**TG 20:4_34:4**

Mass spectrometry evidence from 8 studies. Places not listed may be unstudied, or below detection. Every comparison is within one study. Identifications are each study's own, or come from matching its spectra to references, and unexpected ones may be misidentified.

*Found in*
  blood plasma (Homo sapiens)  3 studies
  liver (Mus musculus)  2 studies
  blood serum (Homo sapiens)  1 study
  umbilical cord blood plasma (Homo sapiens)  1 study
  liver tumor (Mus musculus)  1 study
  white adipose tissue (Myotis lucifugus)  1 study

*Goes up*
  high fat diet vs control diet, both PBS injected, in liver of adult male C57BL/6N mice: 3.7× (n=4)

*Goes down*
  chronic 10% CCl4 vs olive oil control, in liver of adult male mice: 2.8× (n=6)